# LOC100789403 DUF7798 domain-containing protein in Glycine max

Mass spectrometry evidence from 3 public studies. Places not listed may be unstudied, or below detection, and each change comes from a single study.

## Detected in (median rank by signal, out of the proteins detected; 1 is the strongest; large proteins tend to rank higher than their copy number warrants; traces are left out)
- radicle | no. 1500 of 3100 (1 study)
- leaf | no. 3000 of 7200 (1 study)
- root | no. 3100 of 5500 (1 study)